# RHTO_06833 – Cytochrome P450, family 3, subfamily A, Rhodotorula toruloides

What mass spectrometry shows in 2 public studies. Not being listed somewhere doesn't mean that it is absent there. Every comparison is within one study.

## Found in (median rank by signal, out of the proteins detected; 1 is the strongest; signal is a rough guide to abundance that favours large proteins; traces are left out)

cultured cells — rank 1700 of 3000 (2 studies, 1400 to 2000)

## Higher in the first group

Rhodotorula toruloides CBS 14 cells grown in batch bioreactor cultures under nitrogen limitation; xylose vs glucose as sole carbon source: 2× (n=3)
Rhodotorula toruloides cells grown on xylose in batch bioreactors; 168 h late stationary phase vs 48 h exponential phase: 1.6× (n=3)